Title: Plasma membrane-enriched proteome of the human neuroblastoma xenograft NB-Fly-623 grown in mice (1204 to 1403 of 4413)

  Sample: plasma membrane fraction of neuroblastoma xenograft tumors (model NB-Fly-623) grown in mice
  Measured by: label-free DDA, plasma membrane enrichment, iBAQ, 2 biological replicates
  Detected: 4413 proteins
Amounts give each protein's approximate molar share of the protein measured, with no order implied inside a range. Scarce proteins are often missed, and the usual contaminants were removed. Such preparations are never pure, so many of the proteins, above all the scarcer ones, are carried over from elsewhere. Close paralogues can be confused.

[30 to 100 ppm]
  Multidrug resistance-associated protein 1 (ABCC1) [P33527] — usual location: cell membrane and basolateral cell membrane
  Low molecular weight phosphotyrosine protein phosphatase (ACP1) [P24666] — usual location: cytoplasm
  Lysosomal acid phosphatase (ACP2) [P11117] — usual location: lysosome
  Inactive ADP-ribosyltransferase ARH2 (ADPRHL1) [Q8NDY3] — usual location: cytoplasm and myofibril
  Proteasomal ubiquitin receptor ADRM1 (ADRM1) [Q16186] — usual location: cytoplasm and nucleus
  Adenylosuccinate synthetase isozyme 2 (ADSS2) [P30520] — usual location: cytoplasm and mitochondrion
  1-acyl-sn-glycerol-3-phosphate acyltransferase alpha (AGPAT1) [Q99943] — usual location: endoplasmic reticulum
  Apoptosis-inducing factor 1, mitochondrial (AIFM1) [O95831] — usual location: mitochondrion and cytoplasm
  Alpha-aminoadipic semialdehyde dehydrogenase (ALDH7A1) [P49419] — usual location: cytoplasm and cytosol
  Dolichyl-phosphate beta-glucosyltransferase (ALG5) [Q9Y673] — usual location: endoplasmic reticulum
  AP-1 complex subunit sigma-1A (AP1S1) [P61966] — usual location: Golgi and cytoplasmic vesicle membrane
  AP-3 complex subunit sigma-1 (AP3S1) [Q92572] — usual location: Golgi and cytoplasmic vesicle membrane
  Copper-transporting ATPase 1 (ATP7A) [Q04656] — usual location: Golgi and cell membrane
  Lipid droplet-regulating VLDL assembly factor AUP1 (AUP1) [Q9Y679] — usual location: endoplasmic reticulum and lipid droplet
  Biogenesis of lysosome-related organelles complex 1 subunit 1 (BLOC1S1) [P78537] — usual location: mitochondrion and cytoplasm
  Vesicle transport protein SEC20 (BNIP1) [Q12981] — usual location: endoplasmic reticulum and mitochondrion
  Protein BRICK1 (BRK1) [Q8WUW1] — usual location: cytoplasm and cytoskeleton
  Protein C10 (C12orf57) [Q99622] — usual location: cytoplasm
  Uncharacterized protein C1orf21 (C1orf21) [Q9H246]
  Guided entry of tail-anchored proteins factor CAMLG (CAMLG) [P49069] — usual location: endoplasmic reticulum
  Cyclin-Y (CCNY) [Q8ND76] — usual location: cell membrane and nucleus
  Ceramide synthase 6 (CERS6) [Q6ZMG9] — usual location: endoplasmic reticulum
  Calcineurin B homologous protein 1 (CHP1) [Q99653] — usual location: nucleus and cytoplasm
  Methylosome subunit pICln (CLNS1A) [P54105] — usual location: cytoplasm and cytosol
  Clathrin light chain B (CLTB) [P09497] — usual location: cytoplasmic vesicle membrane and membrane
  COP9 signalosome complex subunit 5 (COPS5) [Q92905] — usual location: cytoplasm and cytosol
  COP9 signalosome complex subunit 7b (COPS7B) [Q9H9Q2] — usual location: cytoplasm and nucleus
  COP9 signalosome complex subunit 8 (COPS8) [Q99627] — usual location: cytoplasm and nucleus
  Serine/threonine-protein phosphatase CPPED1 (CPPED1) [Q9BRF8] — usual location: cytoplasm
  Carnitine O-palmitoyltransferase 1, liver isoform (CPT1A) [P50416] — usual location: mitochondrion
  Cysteine and glycine-rich protein 2 (CSRP2) [Q16527] — usual location: nucleus
  NADH-cytochrome b5 reductase 1 (CYB5R1) [Q9UHQ9] — usual location: membrane
  Protocadherin-16 (DCHS1) [Q96JQ0] — usual location: cell membrane
  DCN1-like protein 3 (DCUN1D3) [Q8IWE4] — usual location: cell membrane and cytoplasm
  Neuronal migration protein doublecortin (DCX) [O43602] — usual location: cytoplasm and cell projection
  Nucleolar RNA helicase 2 (DDX21) [Q9NR30] — usual location: nucleus and nucleolus
  Protein DEK (DEK) [P35659] — usual location: nucleus
  Dehydrogenase/reductase SDR family member 7 (DHRS7) [Q9Y394] — usual location: endoplasmic reticulum
  ATP-dependent RNA helicase DHX15 (DHX15) [O43143] — usual location: nucleus and nucleolus
  Protein diaphanous homolog 1 (DIAPH1) [O60610] — usual location: cell membrane and cell projection
  DnaJ homolog subfamily B member 1 (DNAJB1) [P25685] — usual location: cytoplasm and nucleus
  Dynamin-1 (DNM1) [Q05193] — usual location: cell membrane and membrane
  Dipeptidyl peptidase 3 (DPP3) [Q9NY33] — usual location: cytoplasm and cytosol
  Receptor-binding cancer antigen expressed on SiSo cells (EBAG9) [O00559] — usual location: Golgi
  Delta(3,5)-Delta(2,4)-dienoyl-CoA isomerase, mitochondrial (ECH1) [Q13011] — usual location: mitochondrion and peroxisome
  Enhancer of mRNA-decapping protein 4 (EDC4) [Q6P2E9] — usual location: cytoplasm and p-body
  Eukaryotic translation elongation factor 1 epsilon-1 (EEF1E1) [O43324] — usual location: cytoplasm and cytosol
  Ephrin-B1 (EFNB1) [P98172] — usual location: cell membrane and membrane raft
  EH domain-containing protein 1 (EHD1) [Q9H4M9] — usual location: recycling endosome membrane and early endosome membrane
  Eukaryotic translation initiation factor 3 subunit B (EIF3B) [P55884] — usual location: cytoplasm and stress granule
  Eukaryotic translation initiation factor 3 subunit C (EIF3C/EIF3CL) [Q99613] — usual location: cytoplasm
  Eukaryotic translation initiation factor 3 subunit H (EIF3H) [O15372] — usual location: cytoplasm
  Eukaryotic translation initiation factor 3 subunit L (EIF3L) [Q9Y262] — usual location: cytoplasm
  Eukaryotic translation initiation factor 3 subunit M (EIF3M) [Q7L2H7] — usual location: cytoplasm
  Eukaryotic translation initiation factor 4E-binding protein 2 (EIF4EBP2) [Q13542] — usual location: cytoplasm and nucleus
  Endosome/lysosome-associated apoptosis and autophagy regulator family member 2 (ELAPOR2) [A8MWY0] — usual location: cell membrane
  Very long chain fatty acid elongase 5 (ELOVL5) [Q9NYP7] — usual location: endoplasmic reticulum and cell projection
  ER membrane protein complex subunit 3 (EMC3) [Q9P0I2] — usual location: endoplasmic reticulum
  EMILIN-1 (EMILIN1) [Q9Y6C2] — usual location: secreted and extracellular space
  ERO1-like protein alpha (ERO1A) [Q96HE7] — usual location: endoplasmic reticulum and Golgi
  Peptidyl-prolyl cis-trans isomerase FKBP1A (FKBP1A) [P62942] — usual location: cytoplasm and cytosol
  Lysosomal alpha-glucosidase (GAA) [P10253] — usual location: lysosome
  Glycine--tRNA ligase (GARS1) [P41250] — usual location: cytoplasm and cell projection
  Trifunctional purine biosynthetic protein adenosine-3 (GART) [P22102]
  Glutamine--fructose-6-phosphate aminotransferase [isomerizing] 1 (GFPT1) [Q06210]
  Gamma-glutamylcyclotransferase (GGCT) [O75223]
  Glia maturation factor beta (GMFB) [P60983]
  N-acetylglucosamine-6-sulfatase (GNS) [P15586] — usual location: lysosome
  Golgi reassembly-stacking protein 2 (GORASP2) [Q9H8Y8] — usual location: Golgi and endoplasmic reticulum
  Growth factor receptor-bound protein 2 (GRB2) [P62993] — usual location: nucleus and cytoplasm
  Eukaryotic peptide chain release factor GTP-binding subunit ERF3A (GSPT1) [P15170]
  Glutathione S-transferase omega-1 (GSTO1) [P78417] — usual location: cytoplasm and cytosol
  Heterogeneous nuclear ribonucleoprotein M (HNRNPM) [P52272] — usual location: nucleus and nucleolus
  Inactive hydroxysteroid dehydrogenase-like protein 1 (HSDL1) [Q3SXM5] — usual location: mitochondrion
  Isocitrate dehydrogenase [NADP], mitochondrial (IDH2) [P48735] — usual location: mitochondrion
  Immunoglobulin superfamily member 3 (IGSF3) [O75054] — usual location: membrane
  Inosine-5'-monophosphate dehydrogenase 2 (IMPDH2) [P12268] — usual location: cytoplasm and nucleus
  Ras GTPase-activating-like protein IQGAP1 (IQGAP1) [P46940] — usual location: cell membrane and nucleus
  Integrin alpha-V (ITGAV) [P06756] — usual location: cell membrane and cell junction
  KH domain-containing, RNA-binding, signal transduction-associated protein 1 (KHDRBS1) [Q07666] — usual location: nucleus and cytoplasm
  Kinesin-like protein KIF21A (KIF21A) [Q7Z4S6] — usual location: cytoplasm and cytoskeleton
  Kinesin heavy chain isoform 5C (KIF5C) [O60282] — usual location: cytoplasm and cytoskeleton
  Importin subunit alpha-4 (KPNA3) [O00505] — usual location: cytoplasm and nucleus
  Delta(14)-sterol reductase LBR (LBR) [Q14739] — usual location: nucleus and endoplasmic reticulum
  Lipid droplet-associated hydrolase (LDAH) [Q9H6V9] — usual location: lipid droplet and endoplasmic reticulum
  VIP36-like protein (LMAN2L) [Q9H0V9] — usual location: endoplasmic reticulum and Golgi
  G-protein coupled receptor-associated protein LMBRD2 (LMBRD2) [Q68DH5] — usual location: cell membrane
  Lamin-B1 (LMNB1) [P20700] — usual location: nucleus
  Mitochondrial antiviral-signaling protein (MAVS) [Q7Z434] — usual location: mitochondrion and peroxisome
  Malignant T-cell-amplified sequence 1 (MCTS1) [Q9ULC4] — usual location: cytoplasm
  MTOR-associated protein MEAK7 (MEAK7) [Q6P9B6] — usual location: membrane and cytoplasm
  UNC93-like protein MFSD11 (MFSD11) [O43934] — usual location: membrane
  72 kDa type IV collagenase (MMP2) [P08253] — usual location: secreted and extracellular space
  C-1-tetrahydrofolate synthase, cytoplasmic (MTHFD1) [P11586] — usual location: cytoplasm
  N-acetylneuraminate-9-phosphate synthase (NANS) [Q9NR45]
  Nuclear autoantigenic sperm protein (NASP) [P49321] — usual location: cytoplasm and nucleus
  Protein NDRG2 (NDRG2) [Q9UN36] — usual location: cytoplasm and perinuclear region
  NADH dehydrogenase [ubiquinone] 1 alpha subcomplex subunit 12 (NDUFA12) [Q9UI09] — usual location: mitochondrion
  NADH dehydrogenase [ubiquinone] 1 beta subcomplex subunit 11, mitochondrial (NDUFB11) [Q9NX14] — usual location: mitochondrion
  NADH dehydrogenase [ubiquinone] 1 beta subcomplex subunit 5, mitochondrial (NDUFB5) [O43674] — usual location: mitochondrion
  NADH dehydrogenase [ubiquinone] iron-sulfur protein 3, mitochondrial (NDUFS3) [O75489] — usual location: mitochondrion
  NADH dehydrogenase [ubiquinone] iron-sulfur protein 4, mitochondrial (NDUFS4) [O43181] — usual location: mitochondrion
  NADH dehydrogenase [ubiquinone] iron-sulfur protein 5 (NDUFS5) [O43920] — usual location: mitochondrion
  Ubiquitin-like protein NEDD8 (NEDD8) [Q15843] — usual location: nucleus
  Nucleolar protein 3 (NOL3) [O60936] — usual location: nucleus and nucleolus
  BOS complex subunit NOMO2 (NOMO2/NOMO3) [Q5JPE7] — usual location: endoplasmic reticulum
  Non-POU domain-containing octamer-binding protein (NONO) [Q15233] — usual location: nucleus and nucleolus
  Neuropeptide Y receptor type 2 (NPY2R) [P49146] — usual location: cell membrane
  Sterol-4-alpha-carboxylate 3-dehydrogenase, decarboxylating (NSDHL) [Q15738] — usual location: endoplasmic reticulum and lipid droplet
  Cancer-related nucleoside-triphosphatase (NTPCR) [Q9BSD7]
  Nuclear pore glycoprotein p62 (NUP62) [P37198] — usual location: nucleus and nuclear pore complex
  Nuclear pore complex protein Nup93 (NUP93) [Q8N1F7] — usual location: nucleus and nuclear pore complex
  OCIA domain-containing protein 2 (OCIAD2) [Q56VL3] — usual location: endosome and mitochondrion
  Serine/threonine-protein kinase OSR1 (OXSR1) [O95747] — usual location: cytoplasm
  Proliferation-associated protein 2G4 (PA2G4) [Q9UQ80] — usual location: cytoplasm and nucleus
  Proton-activated chloride channel (PACC1) [Q9H813] — usual location: cell membrane
  Protocadherin-1 (PCDH1) [Q08174] — usual location: cell junction and cell membrane
  Programmed cell death protein 10 (PDCD10) [Q9BUL8] — usual location: cytoplasm and Golgi
  Platelet-derived growth factor receptor beta (PDGFRB) [P09619] — usual location: cell membrane and cytoplasmic vesicle
  Serine/threonine-protein phosphatase PGAM5, mitochondrial (PGAM5) [Q96HS1] — usual location: mitochondrion
  Phytanoyl-CoA hydroxylase-interacting protein-like (PHYHIPL) [Q96FC7]
  GPI-anchor transamidase (PIGK) [Q92643] — usual location: endoplasmic reticulum
  Phospholipase A-2-activating protein (PLAA) [Q9Y263] — usual location: nucleus and cytoplasm
  Plexin-C1 (PLXNC1) [O60486] — usual location: membrane
  Pyridoxine-5'-phosphate oxidase (PNPO) [Q9NVS9]
  Podocalyxin (PODXL) [O00592] — usual location: apical cell membrane and cell projection
  Amidophosphoribosyltransferase (PPAT) [Q06203]
  Peptidyl-prolyl cis-trans isomerase D (PPID) [Q08752] — usual location: cytoplasm and nucleus
  Protein phosphatase methylesterase 1 (PPME1) [Q9Y570]
  Serine/threonine-protein phosphatase PP1-gamma catalytic subunit (PPP1CC) [P36873] — usual location: cytoplasm and nucleus
  Palmitoyl-protein thioesterase 1 (PPT1) [P50897] — usual location: lysosome and secreted
  cAMP-dependent protein kinase catalytic subunit alpha (PRKACA) [P17612] — usual location: cytoplasm and cell membrane
  Phosphoserine aminotransferase (PSAT1) [Q9Y617]
  26S proteasome non-ATPase regulatory subunit 12 (PSMD12) [O00232]
  26S proteasome non-ATPase regulatory subunit 13 (PSMD13) [Q9UNM6]
  Phosphatidylserine synthase 1 (PTDSS1) [P48651] — usual location: endoplasmic reticulum
  Serine/threonine-protein phosphatase 2A activator (PTPA) [Q15257] — usual location: cytoplasm and nucleus
  Ras-related protein Rab-4A (RAB4A) [P20338] — usual location: membrane and cytoplasm
  Histone-binding protein RBBP7 (RBBP7) [Q16576] — usual location: nucleus
  RNA-binding motif protein, X chromosome (RBMX) [P38159] — usual location: nucleus
  Retinol dehydrogenase 14 (RDH14) [Q9HBH5]
  Mitochondrial Rho GTPase 2 (RHOT2) [Q8IXI1] — usual location: mitochondrion
  Small ribosomal subunit protein uS19 (RPS15) [P62841] — usual location: cytoplasm
  Phosphatidylinositol-3-phosphatase SAC1 (SACM1L) [Q9NTJ5] — usual location: endoplasmic reticulum and Golgi
  SUMO-activating enzyme subunit 1 (SAE1) [Q9UBE0] — usual location: nucleus
  Scavenger receptor class B member 1 (SCARB1) [Q8WTV0] — usual location: cell membrane and membrane
  Sec1 family domain-containing protein 1 (SCFD1) [Q8WVM8] — usual location: cytoplasm and endoplasmic reticulum
  Neuroendocrine protein 7B2 (SCG5) [P05408] — usual location: secreted
  Syndecan-1 (SDC1) [P18827] — usual location: membrane and secreted
  Splicing factor 3B subunit 3 (SF3B3) [Q15393] — usual location: nucleus
  Splicing factor, proline- and glutamine-rich (SFPQ) [P23246] — usual location: nucleus and cytoplasm
  Endophilin-A2 (SH3GL1) [Q99961] — usual location: cytoplasm and early endosome membrane
  Monocarboxylate transporter 8 (SLC16A2) [P36021] — usual location: cell membrane and apical cell membrane
  Mitochondrial dicarboxylate carrier (SLC25A10) [Q9UBX3] — usual location: mitochondrion
  CMP-sialic acid transporter (SLC35A1) [P78382] — usual location: Golgi
  Zinc transporter ZIP3 (SLC39A3) [Q9BRY0] — usual location: cell membrane and apical cell membrane
  High affinity cationic amino acid transporter 1 (SLC7A1) [P30825] — usual location: cell membrane
  Clathrin coat assembly protein AP180 (SNAP91) [O60641] — usual location: cell membrane and membrane
  Small nuclear ribonucleoprotein G (SNRPG/SNRPGP15) [P62308] — usual location: cytoplasm and cytosol
  Sorting nexin-2 (SNX2) [O60749] — usual location: early endosome membrane and cell projection
  Signal recognition particle receptor subunit alpha (SRPRA) [P08240] — usual location: endoplasmic reticulum
  Alpha-N-acetylneuraminate alpha-2,8-sialyltransferase ST8SIA3 (ST8SIA3) [O43173] — usual location: Golgi
  Dolichyl-diphosphooligosaccharide--protein glycosyltransferase subunit STT3B (STT3B) [Q8TCJ2] — usual location: endoplasmic reticulum
  E3 ubiquitin-protein ligase CHIP (STUB1) [Q9UNE7] — usual location: cytoplasm and nucleus
  Syntaxin-10 (STX10) [O60499] — usual location: Golgi
  Syntaxin-binding protein 4 (STXBP4) [Q6ZWJ1] — usual location: cytoplasm
  Syntaxin-binding protein 5 (STXBP5) [Q5T5C0] — usual location: cytoplasm and cell membrane
  Synaptogyrin-3 (SYNGR3) [O43761] — usual location: cytoplasmic vesicle and secretory vesicle
  Synaptophysin (SYP) [P08247] — usual location: cytoplasmic vesicle and secretory vesicle
  Serine/threonine-protein kinase TAO1 (TAOK1) [Q7L7X3] — usual location: cytoplasm
  Thrombospondin type-1 domain-containing protein 7A (THSD7A) [Q9UPZ6] — usual location: cell membrane and cell projection
  Transmembrane emp24 domain-containing protein 1 (TMED1) [Q13445] — usual location: cell membrane and endoplasmic reticulum
  Transmembrane protein 11, mitochondrial (TMEM11) [P17152] — usual location: mitochondrion
  Transmembrane protein 115 (TMEM115) [Q12893] — usual location: Golgi
  Transmembrane protein 127 (TMEM127) [O75204] — usual location: cell membrane and cytoplasm
  Protein kish-A (TMEM167A) [Q8TBQ9] — usual location: Golgi
  Transmembrane protein 230 (TMEM230) [Q96A57] — usual location: membrane and Golgi
  Transmembrane protein 87A (TMEM87A) [Q8NBN3] — usual location: cell membrane and Golgi
  Transportin-1 (TNPO1) [Q92973] — usual location: cytoplasm and nucleus
  Mitochondrial import receptor subunit TOM40 homolog (TOMM40) [O96008] — usual location: mitochondrion
  Torsin-1A (TOR1A) [O14656] — usual location: endoplasmic reticulum and nucleus
  Transient receptor potential cation channel subfamily V member 2 (TRPV2) [Q9Y5S1] — usual location: cell membrane and cytoplasm
  Tetraspanin-3 (TSPAN3) [O60637] — usual location: membrane
  Tubulin beta-6 chain (TUBB6) [Q9BUF5] — usual location: cytoplasm and cytoskeleton
  Twinfilin-2 (TWF2) [Q6IBS0] — usual location: cytoplasm and cytoskeleton
  Thioredoxin reductase 1, cytoplasmic (TXNRD1) [Q16881] — usual location: cytoplasm and nucleus
  NEDD8-conjugating enzyme Ubc12 (UBE2M) [P61081]
  UBX domain-containing protein 4 (UBXN4) [Q92575] — usual location: endoplasmic reticulum and nucleus
  Ubiquitin carboxyl-terminal hydrolase isozyme L5 (UCHL5) [Q9Y5K5] — usual location: cytoplasm and nucleus
  E3 UFM1-protein ligase 1 (UFL1) [O94874] — usual location: endoplasmic reticulum and cytoplasm
  Ufm1-specific protease 2 (UFSP2) [Q9NUQ7] — usual location: endoplasmic reticulum and cytoplasm
  UDP-glucose 6-dehydrogenase (UGDH) [O60701]
  Cytochrome b-c1 complex subunit Rieske, mitochondrial (UQCRFS1/UQCRFS1P1) [P47985] — usual location: mitochondrion
  General vesicular transport factor p115 (USO1) [O60763] — usual location: cytoplasm and cytosol
  Vacuolar protein sorting-associated protein 4B (VPS4B) [O75351] — usual location: late endosome membrane
  Tryptophan--tRNA ligase, cytoplasmic (WARS1) [P23381] — usual location: cytoplasm
  Ribosome biogenesis protein WDR12 (WDR12) [Q9GZL7] — usual location: nucleus and nucleolus
  Protein YIPF3 (YIPF3) [Q9GZM5] — usual location: cell membrane and cytoplasm
  Protein YIPF5 (YIPF5) [Q969M3] — usual location: endoplasmic reticulum and Golgi
  Protein YIPF6 (YIPF6) [Q96EC8] — usual location: Golgi